**SERPINE2, SERPIN domain-containing protein, Cavia porcellus**

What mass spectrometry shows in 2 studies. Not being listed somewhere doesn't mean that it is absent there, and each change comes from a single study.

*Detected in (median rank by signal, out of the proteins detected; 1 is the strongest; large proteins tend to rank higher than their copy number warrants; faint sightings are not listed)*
* sclera [rank 960 of 6100 (1 study)]
* choroid [rank 3400 of 6700 (1 study)]

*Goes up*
* aortic constriction plus isoproterenol heart failure vs sham control, in left ventricle free wall of guinea pig hearts: 1.4-fold (n=4)